Tetratricopeptide repeat protein (PA1069), Pseudomonas aeruginosa

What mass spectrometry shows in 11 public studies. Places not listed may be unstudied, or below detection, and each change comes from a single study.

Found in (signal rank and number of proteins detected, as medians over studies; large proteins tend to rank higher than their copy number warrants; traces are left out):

  cultured cells (Pseudomonas aeruginosa with Pseudomonas phage phiKZ) — rank 450 of 3000 (2 studies, 450 to 460)
  cultured cells — rank 740 of 3100 (8 studies, middle half 500 to 930)
  cultured cells (Pseudomonas aeruginosa with Pseudomonas phage WCHPA-P1) — rank 810 of 3400 (1 study)
  intracellular in epithelial cells (Pseudomonas aeruginosa with Homo sapiens) — rank 1600 of 4200 (1 study)

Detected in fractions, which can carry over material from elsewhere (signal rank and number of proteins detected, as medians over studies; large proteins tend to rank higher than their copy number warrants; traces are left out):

  cultured cells, cell surface — rank 250 of 930 (1 study)

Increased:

  carbenicillin (4 h) vs untreated 4 h control — Pseudomonas aeruginosa clinical isolate LESB58 grown in cation-adjusted Mueller-Hinton broth — 5× (n=4)
  carbenicillin (4 h) vs untreated 4 h control — Pseudomonas aeruginosa clinical isolate LESlike1 grown in cation-adjusted Mueller-Hinton broth — 3.8× (n=4)